**Whole-cell proteome of serum-starved human NB-1 neuroblastoma cells [1-322 of 10012]**

NB-1 is a human neuroblastoma cell line, derived from a tumour of the developing sympathetic nervous system, and was grown here in RPMI medium. Cells were grown to about 80% confluence, kept 48 h without a medium change, serum-starved for 4 h and lysed without restimulation. Unenriched tryptic digests of the whole lysate were measured by label-free data-independent acquisition.

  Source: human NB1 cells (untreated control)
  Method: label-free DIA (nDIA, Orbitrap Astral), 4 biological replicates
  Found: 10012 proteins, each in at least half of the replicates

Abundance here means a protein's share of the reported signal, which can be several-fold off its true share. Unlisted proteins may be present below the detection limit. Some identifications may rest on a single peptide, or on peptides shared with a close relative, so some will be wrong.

| Rank | Gene | Protein id | Share (ppm) |
| --- | --- | --- | --- |
| 1 | H4C1 | P62805 | 26000 |
| 2 | ACTB | P60709 | 20000 |
| 3 | H2BC21 | Q16778 | 14000 |
| 4 | EEF1A1 | P68104 | 9800 |
| 5 | H2BC12L | P57053 | 9400 |
| 6 | TUBA1B | P68363 | 8600 |
| 7 | GAPDH | P04406 | 7600 |
| 8 | H2AC4/H2AC25 | P04908 | 7100 |
| 9 | H1-3 | P16402 | 6900 |
| 10 | TUBB4B | P68371 | 6500 |
| 11 | HSP90AB1 | P08238 | 4800 |
| 12 | PPIA | P62937 | 4800 |
| 13 | H3C1 | P68431 | 4700 |
| 14 | PKM | P14618 | 4600 |
| 15 | VIM | P08670 | 4100 |
| 16 | TUBB | P07437 | 4000 |
| 17 | ANXA2 | P07355 | 3900 |
| 18 | HSPE1 | P61604 | 3700 |
| 19 | YWHAB | P31946 | 3500 |
| 20 | YWHAZ | P63104 | 3400 |
| 21 | PRDX1 | Q06830 | 3400 |
| 22 | CFL1 | P23528 | 3300 |
| 23 | H1-5 | P16401 | 3100 |
| 24 | LDHA | P00338 | 3000 |
| 25 | RPS27A | P62979 | 2900 |
| 26 | HSPA8 | P11142 | 2700 |
| 27 | PFN1 | P07737 | 2600 |
| 28 | HNRNPA2B1 | P22626 | 2500 |
| 29 | LDHB | P07195 | 2500 |
| 30 | NME2 | P22392 | 2500 |
| 31 | TRAP1 | Q12931 | 2500 |
| 32 | TUBB2A | Q13885 | 2400 |
| 33 | TPI1 | P60174 | 2400 |
| 34 | ENO1 | P06733 | 2300 |
| 35 | FAU | P62861 | 2300 |
| 36 | HSP90AA1 | P07900 | 2300 |
| 37 | PRDX6 | P30041 | 2100 |
| 38 | EIF5A | P63241 | 2100 |
| 39 | RAB1B | Q9H0U4 | 2100 |
| 40 | ALDOA | P04075 | 2000 |
| 41 | RPS13 | P62277 | 2000 |
| 42 | PRDX2 | P32119 | 1900 |
| 43 | RAN | P62826 | 1900 |
| 44 | HSPA1A/HSPA1B | P0DMV8 | 1900 |
| 45 | EIF4A2 | Q14240 | 1900 |
| 46 | NCL | P19338 | 1800 |
| 47 | HNRNPA1 | P09651 | 1800 |
| 48 | EEF1G | P26641 | 1800 |
| 49 | TUBB4A | P04350 | 1800 |
| 50 | VDAC2 | P45880 | 1800 |
| 51 | PGK1 | P00558 | 1700 |
| 52 | PPA1 | Q15181 | 1700 |
| 53 | RPL15 | P61313 | 1700 |
| 54 | H1-2 | P16403 | 1700 |
| 55 | TAGLN2 | P37802 | 1700 |
| 56 | HSPD1 | P10809 | 1700 |
| 57 | NPM1 | P06748 | 1700 |
| 58 | KRT7 | P08729 | 1700 |
| 59 | HSP90B1 | P14625 | 1700 |
| 60 | SLC25A5 | P05141 | 1600 |
| 61 | ARF3 | P61204 | 1600 |
| 62 | TXN | P10599 | 1600 |
| 63 | EEF2 | P13639 | 1600 |
| 64 | HNRNPK | P61978 | 1600 |
| 65 | PRDX3 | P30048 | 1600 |
| 66 | PHGDH | O43175 | 1600 |
| 67 | PTMA | P06454 | 1600 |
| 68 | MIF | P14174 | 1600 |
| 69 | CLTCL1 | P53675 | 1600 |
| 70 | HSPA5 | P11021 | 1500 |
| 71 | UCHL1 | P09936 | 1500 |
| 72 | HNRNPDL | O14979 | 1500 |
| 73 | YWHAE | P62258 | 1500 |
| 74 | H1-4 | P10412 | 1500 |
| 75 | CLTC | Q00610 | 1500 |
| 76 | CKB | P12277 | 1500 |
| 77 | PPIB | P23284 | 1500 |
| 78 | RPLP2 | P05387 | 1500 |
| 79 | RPL24 | P83731 | 1500 |
| 80 | HNRNPU | Q00839 | 1500 |
| 81 | PGAM1 | P18669 | 1500 |
| 82 | HNRNPC | P07910 | 1500 |
| 83 | ATP5F1A | P25705 | 1400 |
| 84 | PEBP1 | P30086 | 1400 |
| 85 | RPL6 | Q02878 | 1400 |
| 86 | RACK1 | P63244 | 1400 |
| 87 | RPS10 | P46783 | 1400 |
| 88 | RPS25 | P62851 | 1300 |
| 89 | RPS8 | P62241 | 1300 |
| 90 | S100A10 | P60903 | 1300 |
| 91 | RPL4 | P36578 | 1300 |
| 92 | ALDOC | P09972 | 1300 |
| 93 | ATP5F1B | P06576 | 1300 |
| 94 | RPL7A | P62424 | 1300 |
| 95 | RPSA | P08865 | 1300 |
| 96 | TUBA3C/TUBA3D | P0DPH7 | 1300 |
| 97 | ANXA5 | P08758 | 1300 |
| 98 | ENO3 | P13929 | 1300 |
| 99 | PRDX4 | Q13162 | 1300 |
| 100 | RPL7 | P18124 | 1300 |
| 101 | CCT6A | P40227 | 1200 |
| 102 | ARHGDIA | P52565 | 1200 |
| 103 | RPS7 | P62081 | 1200 |
| 104 | HSPB1 | P04792 | 1200 |
| 105 | RPS3 | P23396 | 1200 |
| 106 | PDIA3 | P30101 | 1200 |
| 107 | MDH2 | P40926 | 1200 |
| 108 | RPS16 | P62249 | 1200 |
| 109 | H2AZ1/H2AZ2 | P0C0S5 | 1200 |
| 110 | CLIC1 | O00299 | 1200 |
| 111 | RPLP0 | P05388 | 1200 |
| 112 | LGALS1 | P09382 | 1200 |
| 113 | HMGB1 | P09429 | 1200 |
| 114 | TUBB6 | Q9BUF5 | 1200 |
| 115 | CALR | P27797 | 1200 |
| 116 | HSPA9 | P38646 | 1200 |
| 117 | FSCN1 | Q16658 | 1100 |
| 118 | CS | O75390 | 1100 |
| 119 | RPL31 | P62899 | 1100 |
| 120 | RDX | P35241 | 1100 |
| 121 | YWHAQ | P27348 | 1100 |
| 122 | H3-7 | Q5TEC6 | 1100 |
| 123 | RAB7A | P51149 | 1100 |
| 124 | ACTN1 | P12814 | 1100 |
| 125 | MDH1 | P40925 | 1100 |
| 126 | GSTP1 | P09211 | 1100 |
| 127 | EEF1B2 | P24534 | 1100 |
| 128 | ST13 | P50502 | 1100 |
| 129 | RPL18 | Q07020 | 1100 |
| 130 | HSP90AB2P | Q58FF8 | 1100 |
| 131 | TAF15 | Q92804 | 1100 |
| 132 | APEX1 | P27695 | 1100 |
| 133 | RPL9 | P32969 | 1100 |
| 134 | SLC25A6 | P12236 | 1100 |
| 135 | STMN1 | P16949 | 1000 |
| 136 | VCP | P55072 | 1000 |
| 137 | DHX9 | Q08211 | 1000 |
| 138 | SETSIP | P0DME0 | 1000 |
| 139 | RPS2 | P15880 | 1000 |
| 140 | ARF4 | P18085 | 1000 |
| 141 | P4HB | P07237 | 1000 |
| 142 | RPS14 | P62263 | 1000 |
| 143 | AHCY | P23526 | 1000 |
| 144 | RPL27A | P46776 | 1000 |
| 145 | CANX | P27824 | 990 |
| 146 | VDAC1 | P21796 | 990 |
| 147 | RPS6 | P62753 | 990 |
| 148 | HNRNPD | Q14103 | 990 |
| 149 | GPI | P06744 | 980 |
| 150 | PCBP1 | Q15365 | 970 |
| 151 | RPL8 | P62917 | 970 |
| 152 | RPL17 | P18621 | 970 |
| 153 | CCT3 | P49368 | 960 |
| 154 | DDX5 | P17844 | 960 |
| 155 | LMNA | P02545 | 960 |
| 156 | GDI2 | P50395 | 920 |
| 157 | HNRNPM | P52272 | 920 |
| 158 | TPM4 | P67936 | 920 |
| 159 | PABPC1 | P11940 | 920 |
| 160 | RPL22 | P35268 | 920 |
| 161 | PAICS | P22234 | 920 |
| 162 | RPL19 | P84098 | 920 |
| 163 | XRCC5 | P13010 | 910 |
| 164 | CALM1/CALM2/CALM3 | P0DP23 | 910 |
| 165 | PRDX5 | P30044 | 910 |
| 166 | S100A11 | P31949 | 910 |
| 167 | NME1 | P15531 | 900 |
| 168 | CCT2 | P78371 | 900 |
| 169 | ACTG1 | P63261 | 890 |
| 170 | VDAC3 | Q9Y277 | 890 |
| 171 | HNRNPH1 | P31943 | 890 |
| 172 | XRCC6 | P12956 | 890 |
| 173 | MYH10 | P35580 | 880 |
| 174 | CCT8 | P50990 | 880 |
| 175 | EIF4A1 | P60842 | 870 |
| 176 | MYH14 | Q7Z406 | 870 |
| 177 | SLC25A3 | Q00325 | 860 |
| 178 | RPL10A | P62906 | 860 |
| 179 | PDIA6 | Q15084 | 850 |
| 180 | PHB2 | Q99623 | 850 |
| 181 | ARPC4 | P59998 | 840 |
| 182 | PTBP1 | P26599 | 840 |
| 183 | STIP1 | P31948 | 840 |
| 184 | RPS9 | P46781 | 840 |
| 185 | SRSF3 | P84103 | 830 |
| 186 | RPS18 | P62269 | 820 |
| 187 | ILF2 | Q12905 | 820 |
| 188 | RPL23A | P62750 | 820 |
| 189 | ERP29 | P30040 | 820 |
| 190 | GANAB | Q14697 | 820 |
| 191 | GOT2 | P00505 | 820 |
| 192 | FASN | P49327 | 810 |
| 193 | PSMA8 | Q8TAA3 | 810 |
| 194 | S100A13 | Q99584 | 810 |
| 195 | ASS1 | P00966 | 800 |
| 196 | CSTB | P04080 | 800 |
| 197 | AHNAK | Q09666 | 800 |
| 198 | DPYSL2 | Q16555 | 800 |
| 199 | DDX39A | O00148 | 790 |
| 200 | CCT4 | P50991 | 790 |
| 201 | PCBP2 | Q15366 | 790 |
| 202 | HNRNPA3 | P51991 | 780 |
| 203 | GNAI1 | P63096 | 770 |
| 204 | MTHFD1 | P11586 | 770 |
| 205 | GNB2 | P62879 | 770 |
| 206 | RPS4X | P62701 | 760 |
| 207 | LRRC59 | Q96AG4 | 750 |
| 208 | ATP5MG | O75964 | 740 |
| 209 | HDGF | P51858 | 740 |
| 210 | DPYSL3 | Q14195 | 730 |
| 211 | RPN1 | P04843 | 730 |
| 212 | RPL13 | P26373 | 720 |
| 213 | CRIP2 | P52943 | 720 |
| 214 | MYH9 | P35579 | 720 |
| 215 | OR1M1 | Q8NGA1 | 710 |
| 216 | MT-CO2 | P00403 | 700 |
| 217 | SUMO2 | P61956 | 700 |
| 218 | UBA1 | P22314 | 700 |
| 219 | ANXA6 | P08133 | 700 |
| 220 | SRSF1 | Q07955 | 690 |
| 221 | PHB1 | P35232 | 690 |
| 222 | SARS1 | P49591 | 690 |
| 223 | SCGN | O76038 | 680 |
| 224 | HNRNPL | P14866 | 680 |
| 225 | HMGB3 | O15347 | 680 |
| 226 | PABPN1 | Q86U42 | 680 |
| 227 | TKT | P29401 | 680 |
| 228 | MYL6 | P60660 | 680 |
| 229 | RPL5 | P46777 | 670 |
| 230 | SFPQ | P23246 | 670 |
| 231 | SERPINH1 | P50454 | 670 |
| 232 | RPL13A | P40429 | 670 |
| 233 | TPM3 | P06753 | 670 |
| 234 | NAP1L1 | P55209 | 670 |
| 235 | UBE2V1 | Q13404 | 670 |
| 236 | RPLP1 | P05386 | 660 |
| 237 | MACROH2A1 | O75367 | 660 |
| 238 | DDOST | P39656 | 660 |
| 239 | GSTO1 | P78417 | 660 |
| 240 | PSMA1 | P25786 | 660 |
| 241 | ANP32E | Q9BTT0 | 650 |
| 242 | ACLY | P53396 | 650 |
| 243 | RPS19 | P39019 | 650 |
| 244 | TMSB10 | P63313 | 650 |
| 245 | RPL26 | P61254 | 650 |
| 246 | SSB | P05455 | 640 |
| 247 | ESD | P10768 | 640 |
| 248 | TCP1 | P17987 | 640 |
| 249 | EEF1D | P29692 | 630 |
| 250 | PDIA4 | P13667 | 630 |
| 251 | CSE1L | P55060 | 630 |
| 252 | ALYREF | Q86V81 | 630 |
| 253 | RPL27 | P61353 | 630 |
| 254 | TALDO1 | P37837 | 630 |
| 255 | RPS28 | P62857 | 630 |
| 256 | AK1 | P00568 | 630 |
| 257 | PSMA4 | P25789 | 620 |
| 258 | RPL21 | P46778 | 620 |
| 259 | COX5B | P10606 | 620 |
| 260 | MATR3 | P43243 | 610 |
| 261 | SNRPD2 | P62316 | 610 |
| 262 | KHSRP | Q92945 | 610 |
| 263 | TUFM | P49411 | 610 |
| 264 | SNRPD3 | P62318 | 610 |
| 265 | MAT2A | P31153 | 610 |
| 266 | PSMA6 | P60900 | 610 |
| 267 | PTMS | P20962 | 600 |
| 268 | HADHB | P55084 | 600 |
| 269 | GDI1 | P31150 | 600 |
| 270 | SUB1 | P53999 | 600 |
| 271 | CACYBP | Q9HB71 | 600 |
| 272 | MARCKS | P29966 | 600 |
| 273 | BANF1 | O75531 | 600 |
| 274 | ERH | P84090 | 600 |
| 275 | TOP1MT | Q969P6 | 590 |
| 276 | WDR1 | O75083 | 590 |
| 277 | CCT6B | Q92526 | 580 |
| 278 | PA2G4 | Q9UQ80 | 580 |
| 279 | TFRC | P02786 | 580 |
| 280 | TXNDC5 | Q8NBS9 | 570 |
| 281 | PSAT1 | Q9Y617 | 570 |
| 282 | ATP1A2 | P50993 | 560 |
| 283 | SRSF7 | Q16629 | 560 |
| 284 | PAFAH1B2 | P68402 | 560 |
| 285 | YWHAH | Q04917 | 560 |
| 286 | HSPA4 | P34932 | 560 |
| 287 | TRA2B | P62995 | 560 |
| 288 | DBI | P07108 | 560 |
| 289 | NEDD8 | Q15843 | 560 |
| 290 | RAB11B | Q15907 | 560 |
| 291 | PGM5 | Q15124 | 560 |
| 292 | C1QBP | Q07021 | 560 |
| 293 | VAT1 | Q99536 | 550 |
| 294 | RPS20 | P60866 | 550 |
| 295 | UBE2I | P63279 | 550 |
| 296 | ATP5PD | O75947 | 550 |
| 297 | YWHAG | P61981 | 550 |
| 298 | CYCS | P99999 | 550 |
| 299 | EWSR1 | Q01844 | 550 |
| 300 | RPS15A | P62244 | 550 |
| 301 | COX4I1 | P13073 | 540 |
| 302 | FEN1 | P39748 | 540 |
| 303 | HMGA1 | P17096 | 540 |
| 304 | ATP1A1 | P05023 | 540 |
| 305 | PFDN2 | Q9UHV9 | 540 |
| 306 | CAND1 | Q86VP6 | 540 |
| 307 | ILF3 | Q12906 | 530 |
| 308 | EZR | P15311 | 530 |
| 309 | NONO | Q15233 | 530 |
| 310 | KPNB1 | Q14974 | 530 |
| 311 | ACOT7 | O00154 | 530 |
| 312 | SHMT2 | P34897 | 530 |
| 313 | DUT | P33316 | 530 |
| 314 | ARPC5 | O15511 | 530 |
| 315 | CCT7 | Q99832 | 530 |
| 316 | TMPO | P42166 | 530 |
| 317 | SLC3A2 | P08195 | 520 |
| 318 | MSN | P26038 | 520 |
| 319 | RPL34 | P49207 | 520 |
| 320 | PRKCSH | P14314 | 520 |
| 321 | DBN1 | Q16643 | 520 |
| 322 | BSG | P35613 | 520 |

Tubulin beta-2A, a neuronal-enriched isotype, is among the abundant cytoskeletal proteins. Further down the list, the synaptic endocytosis protein endophilin-A1 and the BAR-domain protein BIN1 are detected, which fits a neural-crest-derived line.